# Rftn2, Raftlin family member 2 in Rattus norvegicus

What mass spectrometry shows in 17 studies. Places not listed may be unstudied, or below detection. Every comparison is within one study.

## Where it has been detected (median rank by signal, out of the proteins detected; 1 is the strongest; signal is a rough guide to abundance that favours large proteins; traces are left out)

* cerebellum molecular layer | rank 1700 of 5100 (1 study)
* medial amygdala | rank 2000 of 4500 (1 study)
* brain | rank 2400 of 6100 (2 studies, 1800 to 3000)
* hippocampus | rank 2200 of 4800 (7 studies, 1200 to 2700)
* cerebellar white matter | rank 2300 of 4900 (1 study)
* medial prefrontal cortex | rank 2300 of 4500 (1 study)
* frontal cortex | rank 2900 of 5800 (2 studies, 2800 to 3000)
* trigeminal ganglion | rank 3000 of 4800 (1 study)
* neurointermediate lobe of pituitary | rank 3800 of 7300 (2 studies, 3800 to 3900)
* bone marrow mesenchymal stromal cells | rank 4300 of 7300 (1 study)